**Fatty acids in serum of wild-type C57BL/6J male mice**

Serum from untreated wild-type male C57BL/6J mice, which ate plain dough pills as controls, was extracted with methanol–chloroform. The fatty acids were converted to methyl esters and measured by gas chromatography–mass spectrometry.

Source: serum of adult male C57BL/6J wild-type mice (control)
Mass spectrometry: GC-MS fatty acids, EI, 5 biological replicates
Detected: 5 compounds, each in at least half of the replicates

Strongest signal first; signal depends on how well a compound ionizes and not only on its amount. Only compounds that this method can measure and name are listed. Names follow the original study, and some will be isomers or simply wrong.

| rank | metabolite |
| --- | --- |
| 1 | FA 16:0 |
| 2 | FA 18:0 |
| 3 | FA 22:6 |
| 4 | FA 18:2 |
| 5 | FA 22:0 |

Among the endogenous fatty acids, palmitic (16:0) and stearic (18:0) acids are the most abundant. Docosahexaenoic (22:6) and linoleic (18:2) acids follow, and behenic acid (22:0) is a minor component.